== Tc00.1047053508717.30 (ribose-phosphate diphosphokinase) in Trypanosoma cruzi [Q4D9I0] ==

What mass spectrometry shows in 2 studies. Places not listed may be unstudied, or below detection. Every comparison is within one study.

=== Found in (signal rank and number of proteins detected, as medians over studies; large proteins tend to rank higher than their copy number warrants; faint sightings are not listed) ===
- epimastigotes [no. 880 of 7500 (1 study)]
- trypomastigotes [no. 680 of 3400 (1 study)]
- amastigotes [no. 830 of 4700 (1 study)]
- cultured cells [no. 730 of 1900 (1 study)]
- cultured cells [no. 820 of 1900 (1 study)]